Biotin phenol–dependent labelling by PsbO-APEX2 in Synechocystis sp. PCC 6803 cells

In this comparison, Synechocystis sp. PCC 6803 cells expressing PsbO fused to the peroxidase APEX2 were labelled with biotin phenol and hydrogen peroxide, then biotinylated proteins were captured on streptavidin. The control used the same strain and hydrogen peroxide but omitted biotin phenol, so proteins recovered there reflect endogenous biotinylation or nonspecific binding to the beads. PsbO is a luminal subunit of the photosystem II oxygen-evolving complex, so labelling should mark the luminal face of the thylakoid membrane.

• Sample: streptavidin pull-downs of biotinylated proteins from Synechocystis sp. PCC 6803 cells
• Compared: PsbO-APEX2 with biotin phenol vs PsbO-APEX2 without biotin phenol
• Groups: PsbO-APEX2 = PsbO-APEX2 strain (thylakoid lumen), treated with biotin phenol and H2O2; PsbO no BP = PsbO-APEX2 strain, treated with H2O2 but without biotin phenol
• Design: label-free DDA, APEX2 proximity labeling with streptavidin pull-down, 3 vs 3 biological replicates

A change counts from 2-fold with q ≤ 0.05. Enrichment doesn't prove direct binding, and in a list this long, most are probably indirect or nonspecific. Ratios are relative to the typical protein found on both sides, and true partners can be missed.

Of 1141 proteins compared, 271 were enriched.

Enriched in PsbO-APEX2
sll0274 (Sll0274 protein): 150-fold, 3/3 agree, q=0.0001; slr1751 (periplasmic carboxyl-terminal protease): 120-fold, 3/3 agree, q=0.0002; psbU (Photosystem II extrinsic protein U): 74-fold, 3/3 agree, q=0.0001; sll0148 (Sll0148 protein): 74-fold, 3/3 agree, q=0.006; sll0408 (Putative thylakoid lumen peptidyl-prolyl cis-trans isomerase sll0408): 74-fold, 3/3 agree, q=0.0001; sll0254 (probable phytoene dehydrogenase Rieske iron-sulfur component): 65-fold, 3/3 agree, q=0.0005; slr2004 (periplasmic protein, function unknown): 54-fold, 3/3 agree, q=0.006; slr1273 (Slr1273 protein): 45-fold, 3/3 agree, q=0.0001; sll1784 (periplasmic protein, function unknown): 42-fold, 3/3 agree, q=0.0007; slr1668 (periplasmic protein, function unknown (target gene of sycrp1)): 37-fold, 3/3 agree, q=0.0005; sll0443 (unknown protein): 35-fold, 3/3 agree, q=0.0008; ctaC (Cytochrome c oxidase subunit 2): 34-fold, 3/3 agree, q=0.0007; psbV (Photosystem II extrinsic protein V): 33-fold, 3/3 agree, q=0.0002; slr1409 (WD repeat-containing protein slr1409): 33-fold, 3/3 agree, q=0.004; slr1796 (Thylakoid membrane protein slr1796): 31-fold, 3/3 agree, q=0.0007; sll1071 (Sll1071 protein): 28-fold, 3/3 agree, q=0.0002; psbO (Photosystem II extrinsic protein O): 28-fold, 3/3 agree, q=0.0002; slr0609 (47 kD protein): 27-fold, 3/3 agree, q=0.0002; petA (Cytochrome f): 26-fold, 3/3 agree, q=0.0002; slr1173 (Slr1173 protein): 26-fold, 3/3 agree, q=0.0003; dspA (Drug sensory protein A): 22-fold, 3/3 agree, q=0.01; slr1277 (pilus assembly protein homologous to general secretion pathway protein D): 20-fold, 3/3 agree, q=0.0003; slr0971 (Slr0971 protein): 20-fold, 3/3 agree, q=0.0007; slr1579 (Slr1579 protein): 20-fold, 3/3 agree, q=0.0005.
flpA (Protein FLAP1 homolog A): 19-fold, 3/3 agree, q=0.0002; psbP (CyanoP): 17-fold, 3/3 agree, q=0.0001; sll0066 (unknown protein): 17-fold, 3/3 agree, q=0.0001; slr0918 (Methionine aminopeptidase A): 15-fold, 3/3 agree, q=0.009; aroK (Shikimate kinase): 15-fold, 3/3 agree, q=0.005; slr1624 (Slr1624 protein): 13-fold, 3/3 agree, q=0.0001; sll1872 (transcriptional regulator): 13-fold, 3/3 agree, q=0.02; txlA (Thiol:disulfide interchange protein TxlA homolog): 13-fold, 3/3 agree, q=0.0002; futA2 (Iron uptake protein A2): 13-fold, 3/3 agree, q=0.002; purC (Phosphoribosylaminoimidazole-succinocarboxamide synthase): 13-fold, 3/3 agree, q=0.001; argS (Arginine--tRNA ligase): 12-fold, 3/3 agree, q=0.02; slr0534 (probable transglycosylase): 11-fold, 3/3 agree, q=0.0002; rplU (Large ribosomal subunit protein bL21): 11-fold, 3/3 agree, q=0.04; mnmA (tRNA-specific 2-thiouridylase MnmA): 11-fold, 3/3 agree, q=0.002; psbQ (CyanoQ): 11-fold, 3/3 agree, q=0.0001; petC2 (Cytochrome b6-f complex iron-sulfur subunit 2): 10-fold, 3/3 agree, q=0.001; slr0559 (periplasmic binding protein of ABC transporter for natural amino acids): 10-fold, 3/3 agree, q=0.002; ddl (D-alanine--D-alanine ligase): 10-fold, 3/3 agree, q=0.0002; sll1338 (unknown protein): 10-fold, 3/3 agree, q=0.006; ccsB (Cytochrome c biogenesis protein CcsB): 9.9-fold, 3/3 agree, q=0.006; sll5034 (Sll5034 protein): 9.2-fold, 3/3 agree, q=0.0003; sll1390 (Sll1390 protein): 9-fold, 3/3 agree, q=0.0007; slr0191 (amidase enhancer, periplasmic protein): 9-fold, 3/3 agree, q=0.003; rimO (Ribosomal protein uS12 methylthiotransferase RimO): 8.9-fold, 3/3 agree, q=0.007.
sll0931 (Sll0931 protein): 8.8-fold, 3/3 agree, q=0.01; slr1721 (Slr1721 protein): 8.6-fold, 3/3 agree, q=0.002; ycf48 (Photosystem II assembly lipoprotein Ycf48): 8.5-fold, 3/3 agree, q=0.0002; sll1315 (unknown protein): 8.3-fold, 3/3 agree, q=0.002; murC (UDP-N-acetylmuramate--L-alanine ligase): 8.2-fold, 3/3 agree, q=0.001; slr0502 (cobalamin synthesis protein cobW homolog): 8.1-fold, 3/3 agree, q=0.0007; slr0583 (similar to GDP-fucose synthetase): 8-fold, 3/3 agree, q=0.001; ssr2857 (mercuric transport protein periplasmic component precursor): 7.7-fold, 3/3 agree, q=0.001; slr0727 (unknown protein): 7.7-fold, 3/3 agree, q=0.007; purL (Phosphoribosylformylglycinamidine synthase subunit PurL): 7.3-fold, 3/3 agree, q=0.002; sll1220 (putative diaphorase subunit of the bidirectional hydrogenase): 7.2-fold, 3/3 agree, q=0.03; sll0208 (Aldehyde decarbonylase): 7-fold, 3/3 agree, q=0.001; sll0814 (Sll0814 protein): 6.8-fold, 3/3 agree, q=0.001; sll0068 (unknown protein): 6.8-fold, 3/3 agree, q=0.005; rbpA (Putative RNA-binding protein RbpA): 6.7-fold, 3/3 agree, q=0.006; nhaS1 (Low-affinity Na(+)/H(+) antiporter NhaS1): 6.7-fold, 3/3 agree, q=0.01; slr0670 (Slr0670 protein): 6.7-fold, 3/3 agree, q=0.03; slr0151 (unknown protein): 6.4-fold, 3/3 agree, q=0.003; sll0227 (Probable peptidyl-prolyl cis-trans isomerase sll0227): 6-fold, 3/3 agree, q=0.002; sll0325 (Sll0325 protein): 5.9-fold, 3/3 agree, q=0.006; slr1259 (Slr1259 protein): 5.9-fold, 3/3 agree, q=0.0007; sll1314 (putative C4-dicarboxylase binding protein, periplasmic protein): 5.8-fold, 3/3 agree, q=0.006; mutM (Formamidopyrimidine-DNA glycosylase): 5.8-fold, 3/3 agree, q=0.02; msrA2 (Peptide methionine sulfoxide reductase MsrA 2): 5.7-fold, 3/3 agree, q=0.0007.
slr1681 (unknown protein): 5.6-fold, 3/3 agree, q=0.002; slr0039 (Uncharacterized protein slr0039): 5.6-fold, 3/3 agree, q=0.001; slr6039 (Slr6039 protein): 5.5-fold, 3/3 agree, q=0.002; ycf3 (Photosystem I assembly protein Ycf3): 5.5-fold, 3/3 agree, q=0.001; sll1106 (Sll1106 protein): 5.4-fold, 3/3 agree, q=0.001; slr0924 (periplasmic protein, function unknown): 5.4-fold, 3/3 agree, q=0.009; sll1624 (two-component response regulator): 5.2-fold, 3/3 agree, q=0.004; sll1358 (putative oxalate decarboxylase, periplasmic protein): 5.2-fold, 3/3 agree, q=0.0007; slr0869 (Slr0869 protein): 5.2-fold, 3/3 agree, q=0.01; psaL (Photosystem I reaction center subunit XI): 5.1-fold, 3/3 agree, q=0.0007; menG (2-phytyl-1,4-naphtoquinone methyltransferase): 5.1-fold, 3/3 agree, q=0.01; frr (Ribosome-recycling factor): 5-fold, 3/3 agree, q=0.03; psb27 (Photosystem II lipoprotein Psb27): 5-fold, 3/3 agree, q=0.001; sll0404 (glycolate oxidase subunit GlcD): 5-fold, 3/3 agree, q=0.02; katG (Catalase-peroxidase): 4.9-fold, 3/3 agree, q=0.01; gshB (Glutathione synthetase): 4.9-fold, 3/3 agree, q=0.01; slr2088 (acetohydroxy acid synthase): 4.9-fold, 3/3 agree, q=0.001; sll1545 (glutathione S-transferase): 4.8-fold, 3/3 agree, q=0.003; def (Peptide deformylase): 4.7-fold, 3/3 agree, q=0.008; sll0645 (unknown protein): 4.6-fold, 3/3 agree, q=0.006; sll1104 (periplasmic substrate-binding protein of a TRAP-type permease that mediates sodium-dependent glutamate transport GtrC): 4.6-fold, 3/3 agree, q=0.006; slr1205 (similar to chlorobenzene dioxygenase, ferredoxin component): 4.6-fold, 3/3 agree, q=0.004; sll0921 (two-component response regulator NarL subfamily): 4.4-fold, 3/3 agree, q=0.01; slr0708 (periplasmic protein, function unknown): 4.4-fold, 3/3 agree, q=0.01.
slr1923 (Slr1923 protein): 4.4-fold, 3/3 agree, q=0.02; slr0769 (Slr0769 protein): 4.4-fold, 3/3 agree, q=0.03; purA (Adenylosuccinate synthetase): 4.2-fold, 3/3 agree, q=0.0007; slr0401 (periplasmic polyamine-binding protein of ABC transporter): 4.1-fold, 3/3 agree, q=0.009; slr1821 (Putative zinc metalloprotease slr1821): 4-fold, 3/3 agree, q=0.02; sll1453 (nitrate/nitrite transport system ATP-binding protein): 3.9-fold, 3/3 agree, q=0.01; gatA (Glutamyl-tRNA(Gln) amidotransferase subunit A): 3.9-fold, 3/3 agree, q=0.006; leuS (Leucine--tRNA ligase): 3.9-fold, 3/3 agree, q=0.01; slr1854 (unknown protein): 3.8-fold, 3/3 agree, q=0.006; sll1536 (molybdopterin biosynthesis MoeB protein): 3.8-fold, 3/3 agree, q=0.001; ftsH2 (ATP-dependent zinc metalloprotease FtsH 2): 3.8-fold, 3/3 agree, q=0.0009; sll1053 (Sll1053 protein): 3.8-fold, 3/3 agree, q=0.008; thiO/thiG (Bifunctional protein ThiO/ThiG): 3.7-fold, 3/3 agree, q=0.02; dtd3 (D-aminoacyl-tRNA deacylase): 3.7-fold, 3/3 agree, q=0.01; slr1417 (Uncharacterized protein slr1417): 3.7-fold, 3/3 agree, q=0.004; bipA (Large ribosomal subunit assembly factor BipA): 3.7-fold, 3/3 agree, q=0.001; slr0398 (unknown protein): 3.7-fold, 3/3 agree, q=0.006; sll1785 (periplasmic protein, function unknown): 3.6-fold, 3/3 agree, q=0.007; cph2 (Phytochrome-like protein cph2): 3.6-fold, 3/3 agree, q=0.005; ppa (Inorganic pyrophosphatase): 3.6-fold, 3/3 agree, q=0.01; slr1055 (magnesium protoporphyrin IX chelatase subunit H): 3.5-fold, 3/3 agree, q=0.001; sll0034 (putative carboxypeptidase): 3.5-fold, 3/3 agree, q=0.03; msrA1 (Peptide methionine sulfoxide reductase MsrA 1): 3.5-fold, 3/3 agree, q=0.007; sll1981 (acetolactate synthase): 3.5-fold, 3/3 agree, q=0.03.
accA (Acetyl-coenzyme A carboxylase carboxyl transferase subunit alpha): 3.5-fold, 3/3 agree, q=0.006; gpx2 (Hydroperoxy fatty acid reductase Gpx2): 3.4-fold, 3/3 agree, q=0.008; slr0242 (bacterioferritin comigratory protein homolog): 3.4-fold, 3/3 agree, q=0.006; sll1481 (ABC-transporter membrane fusion protein): 3.4-fold, 3/3 agree, q=0.006; prfC (Peptide chain release factor 3): 3.3-fold, 3/3 agree, q=0.007; sll1628 (Sll1628 protein): 3.3-fold, 3/3 agree, q=0.006; slr0326 (Slr0326 protein): 3.3-fold, 3/3 agree, q=0.04; slr0990 (Slr0990 protein): 3.3-fold, 3/3 agree, q=0.007; ftsH3 (ATP-dependent zinc metalloprotease FtsH 3): 3.2-fold, 3/3 agree, q=0.001; cmpC (Bicarbonate transport ATP-binding protein CmpC): 3.2-fold, 3/3 agree, q=0.02; slr1972 (Uncharacterized PIN and TRAM-domain containing protein slr1972): 3.2-fold, 3/3 agree, q=0.05; phaA (Acetyl-CoA acetyltransferase): 3.2-fold, 3/3 agree, q=0.03; sll1033 (probable protein phosphatase): 3.2-fold, 3/3 agree, q=0.006; glgB (1,4-alpha-glucan branching enzyme GlgB): 3.2-fold, 3/3 agree, q=0.009; sll0487 (Sll0487 protein): 3.2-fold, 3/3 agree, q=0.03; sll1702 (Ycf51-like protein): 3.1-fold, 3/3 agree, q=0.02; apcF (Allophycocyanin subunit beta-18): 3.1-fold, 3/3 agree, q=0.01; slr0076 (Iron-sulfur cluster assembly SufBD family protein slr0076): 3.1-fold, 3/3 agree, q=0.007; mnmG (tRNA uridine 5-carboxymethylaminomethyl modification enzyme MnmG): 3.1-fold, 3/3 agree, q=0.01; slr1784 (biliverdin reductase): 3.1-fold, 3/3 agree, q=0.04; sll0602 (Sll0602 protein): 3.1-fold, 3/3 agree, q=0.006; slr1761 (FKBP-type peptidyl-prolyl cis-trans isomerase, periplasmic protein): 3.1-fold, 3/3 agree, q=0.002; ppsA (Phosphoenolpyruvate synthase): 3-fold, 3/3 agree, q=0.04; spoT (Probable guanosine-3',5'-bis(diphosphate) 3'-pyrophosphohydrolase): 3-fold, 3/3 agree, q=0.01.
hemA (Glutamyl-tRNA reductase): 3-fold, 3/3 agree, q=0.002; sll1305 (probable hydrolase): 3-fold, 3/3 agree, q=0.009; sll1273 (unknown protein): 3-fold, 3/3 agree, q=0.01; proA2 (Gamma-glutamyl phosphate reductase 2): 3-fold, 3/3 agree, q=0.006; sll1925 (Sll1925 protein): 3-fold, 3/3 agree, q=0.04; thiC (Phosphomethylpyrimidine synthase): 3-fold, 3/3 agree, q=0.002; slr1414 (two-component sensor histidine kinase): 3-fold, 3/3 agree, q=0.01; metH (Methionine synthase): 2.9-fold, 3/3 agree, q=0.04; leuA (2-isopropylmalate synthase): 2.9-fold, 3/3 agree, q=0.003; sll1306 (periplasmic protein, function unknown): 2.9-fold, 3/3 agree, q=0.04; pfkA1 (ATP-dependent 6-phosphofructokinase 1): 2.9-fold, 3/3 agree, q=0.03; sll0236 (unknown protein): 2.9-fold, 3/3 agree, q=0.02; sll1226 (hydrogenase subunit of the bidirectional hydrogenase): 2.8-fold, 3/3 agree, q=0.003; carB (Carbamoyl phosphate synthase large chain): 2.8-fold, 3/3 agree, q=0.002; slr0575 (Thylakoid membrane protein slr0575): 2.8-fold, 3/3 agree, q=0.007; slr0147 (Slr0147 protein): 2.8-fold, 3/3 agree, q=0.01; pheT (Phenylalanine--tRNA ligase beta subunit): 2.8-fold, 3/3 agree, q=0.006; sll0755 (Putative peroxiredoxin sll0755): 2.8-fold, 3/3 agree, q=0.009; slr0818 (Slr0818 protein): 2.7-fold, 3/3 agree, q=0.01; slr2089 (squalene-hopene-cyclase): 2.7-fold, 3/3 agree, q=0.02; sll0575 (probable lipopolysaccharide ABC transporter ATP binding subunit): 2.7-fold, 3/3 agree, q=0.009; clpX (ATP-dependent Clp protease ATP-binding subunit ClpX): 2.7-fold, 3/3 agree, q=0.005; psbL (Photosystem II reaction center protein L): 2.7-fold, 3/3 agree, q=0.008; clpB1 (Chaperone protein ClpB 1): 2.7-fold, 3/3 agree, q=0.01.
slr1507 (Slr1507 protein): 2.7-fold, 3/3 agree, q=0.005; sll1833 (penicillin-binding protein): 2.7-fold, 3/3 agree, q=0.01; dxs (1-deoxy-D-xylulose-5-phosphate synthase): 2.7-fold, 3/3 agree, q=0.004; slr0930 (Slr0930 protein): 2.7-fold, 3/3 agree, q=0.01; sll1949 (unknown protein): 2.7-fold, 3/3 agree, q=0.03; sll0923 (unknown protein): 2.7-fold, 3/3 agree, q=0.008; sll1775 (Sll1775 protein): 2.7-fold, 3/3 agree, q=0.03; hemH (Ferrochelatase): 2.6-fold, 3/3 agree, q=0.01; bfrB (Bacterioferritin BfrB): 2.6-fold, 3/3 agree, q=0.05; sll0524 (Sll0524 protein): 2.6-fold, 3/3 agree, q=0.008; slr0626 (probable glycosyltransferase): 2.6-fold, 3/3 agree, q=0.04; sll0430 (HtpG, heat shock protein 90, molecular chaperone): 2.6-fold, 3/3 agree, q=0.007; apcD (Allophycocyanin subunit alpha-B): 2.6-fold, 3/3 agree, q=0.007; sll0887 (putative modulator of DNA gyrase): 2.6-fold, 3/3 agree, q=0.04; trmFO (Methylenetetrahydrofolate--tRNA-(uracil-5-)-methyltransferase TrmFO): 2.5-fold, 3/3 agree, q=0.03; purF (Amidophosphoribosyltransferase): 2.5-fold, 3/3 agree, q=0.007; kaiC1 (Circadian clock oscillator protein KaiC 1): 2.5-fold, 3/3 agree, q=0.02; clpB2 (Chaperone protein ClpB 2): 2.4-fold, 3/3 agree, q=0.008; ftsH4 (ATP-dependent zinc metalloprotease FtsH 4): 2.4-fold, 3/3 agree, q=0.004; dxr (1-deoxy-D-xylulose 5-phosphate reductoisomerase): 2.4-fold, 3/3 agree, q=0.005; MgdE (Monoglucosyldiacylglycerol epimerase): 2.4-fold, 3/3 agree, q=0.02; sll1664 (probable glycosyl transferase): 2.4-fold, 3/3 agree, q=0.01; slr0171 (photosystem I assembly related protein Ycf37): 2.4-fold, 3/3 agree, q=0.03; serS (Serine--tRNA ligase): 2.3-fold, 3/3 agree, q=0.007.
slr2105 (Slr2105 protein): 2.3-fold, 3/3 agree, q=0.04; murE (UDP-N-acetylmuramoyl-L-alanyl-D-glutamate--2,6-diaminopimelate ligase): 2.3-fold, 3/3 agree, q=0.02; slr1106 (prohibitin): 2.3-fold, 3/3 agree, q=0.004; yidC (Membrane protein insertase YidC): 2.3-fold, 3/3 agree, q=0.03; sll0245 (probable GTP binding protein): 2.3-fold, 3/3 agree, q=0.01; acnB (Aconitate hydratase B): 2.3-fold, 3/3 agree, q=0.007; slr1563 (Probable ketoamine kinase slr1563): 2.3-fold, 3/3 agree, q=0.04; ureG (Urease accessory protein UreG): 2.3-fold, 3/3 agree, q=0.01; secF (Protein translocase subunit SecF): 2.3-fold, 3/3 agree, q=0.02; slr0079 (probable general secretion pathway protein E): 2.3-fold, 3/3 agree, q=0.04; chlL (Light-independent protochlorophyllide reductase iron-sulfur ATP-binding protein): 2.2-fold, 3/3 agree, q=0.02; slr0442 (unknown protein): 2.2-fold, 3/3 agree, q=0.006; cpcS2 (Chromophore lyase CpcS/CpeS 2): 2.2-fold, 3/3 agree, q=0.01; sll1212 (GDP-mannose 4,6-dehydratase): 2.2-fold, 3/3 agree, q=0.01; slr1198 (antioxidant protein): 2.2-fold, 3/3 agree, q=0.03; chlN (Light-independent protochlorophyllide reductase subunit N): 2.2-fold, 3/3 agree, q=0.01; slr1588 (two-component transcription regulator): 2.2-fold, 3/3 agree, q=0.04; slr1276 (Slr1276 protein): 2.2-fold, 3/3 agree, q=0.03; acsF1 (Magnesium-protoporphyrin IX monomethyl ester [oxidative] cyclase 1): 2.2-fold, 3/3 agree, q=0.04; slr1841 (probable porin): 2.2-fold, 3/3 agree, q=0.02; chlI (Magnesium-chelatase subunit ChlI): 2.1-fold, 3/3 agree, q=0.01; ssl3364 (CP12 polypeptide): 2.1-fold, 3/3 agree, q=0.01; alaS (Alanine--tRNA ligase): 2.1-fold, 3/3 agree, q=0.007; sll1181 (similar to hemolysin secretion protein): 2.1-fold, 3/3 agree, q=0.01.
slr1438 (Slr1438 protein): 2.1-fold, 3/3 agree, q=0.04; slr0484 (two-component sensor histidine kinase): 2.1-fold, 3/3 agree, q=0.01; slr1897 (periplasmic sugar-binding protein of ABC transporter): 2-fold, 3/3 agree, q=0.04; sll1695 (pilin polypeptide PilA2): 2-fold, 3/3 agree, q=0.04; slr1102 (Slr1102 protein): 2-fold, 3/3 agree, q=0.03; slr0912 (unknown protein): 2-fold, 3/3 agree, q=0.03; sll1027 (NADH-dependent glutamate synthase small subunit): 2-fold, 3/3 agree, q=0.02; hisI (Histidine biosynthesis bifunctional protein HisIE): 2-fold, 3/3 agree, q=0.05; slr1161 (Slr1161 protein): 2-fold, 3/3 agree, q=0.04.

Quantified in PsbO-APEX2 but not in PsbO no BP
sll1783 (Uncharacterized protein sll1783): 3/3 replicates; slr1924 (D-alanyl-D-alanine carboxypeptidase, periplasmic protein): 3/3 replicates; ctpA (Carboxyl-terminal-processing protease): 3/3 replicates; sll1123 (Sll1123 protein): 3/3 replicates; sll0221 (bacterioferritin comigratory protein): 3/3 replicates; sll0997 (Probable thylakoid lumen protein sll0997): 3/3 replicates; sll0008 (unknown protein): 3/3 replicates; sll5033 (Sll5033 protein): 3/3 replicates; sll1667 (periplasmic protein, similar to mitochondrial outer membrane 72K protein): 3/3 replicates; sll0777 (putative carboxypeptidase): 3/3 replicates; sll0293 (unknown protein): 3/3 replicates; sll0149 (Sll0149 protein): 3/3 replicates; slr6110 (putative signalling protein): 3/3 replicates; sll1835 (periplasmic protein, function unknown): 3/3 replicates; slr2048 (periplasmic protein, function unknown): 3/3 replicates; sll0173 (virginiamycin B hydrolase, periplasmic protein): 3/3 replicates.
slr1271 (probable UDP-N-acetyl-D-mannosaminuronic acid transferase): 3/3 replicates; ssr0693 (unknown protein): 3/3 replicates; lepB1 (Probable signal peptidase I-1): 3/3 replicates; hisF (Imidazole glycerol phosphate synthase subunit HisF): 3/3 replicates; sll0915 (periplasmic protease): 3/3 replicates; slr1846 (Uncharacterized monothiol glutaredoxin ycf64-like): 3/3 replicates; sll0224 (amino-acid ABC transporter binding protein): 3/3 replicates; slr0243 (Slr0243 protein): 3/3 replicates; sll0222 (putative purple acid phosphatase): 3/3 replicates; sll0630 (unknown protein): 3/3 replicates; cph1 (Phytochrome-like protein Cph1): 3/3 replicates; sll1378 (periplasmic protein, function unknown): 3/3 replicates; slr1944 (periplasmic protein, function unknown): 3/3 replicates; sll1359 (unknown protein): 3/3 replicates; slr1263 (Slr1263 protein): 3/3 replicates; slr0651 (Slr0651 protein): 3/3 replicates.
slr1243 (unknown protein): 3/3 replicates; glsA (Glutaminase): 3/3 replicates; sll0064 (periplasmic protein, putative polar amino acid transport system substrate-binding protein): 3/3 replicates; slr1232 (unknown protein): 3/3 replicates; slr1406 (periplasmic protein, function unknown): 3/3 replicates; slr0841 (periplasmic protein, function unknown): 3/3 replicates; miaB (tRNA-2-methylthio-N(6)-dimethylallyladenosine synthase): 3/3 replicates; malQ (4-alpha-glucanotransferase): 3/3 replicates; lipA1 (Lipoyl synthase 1): 3/3 replicates; sll0875 (Uncharacterized membrane protein sll0875): 3/3 replicates; slr1196 (periplasmic protein, function unknown): 3/3 replicates; sll1905 (two-component hybrid sensor and regulator): 3/3 replicates; slr1435 (PmbA protein homolog): 3/3 replicates; sll0178 (Sll0178 protein): 3/3 replicates.

Luminal photosystem II extrinsic proteins (PsbO, PsbU, PsbV, CyanoP) rank high, along with cytochrome f and cytochrome c oxidase subunit 2, both of which have lumen-facing domains. PsbO itself appears because the bait labels itself. A few cytoplasmic enzymes such as methionine aminopeptidase and MurC are also enriched and may reflect labelling before the fusion reaches the lumen.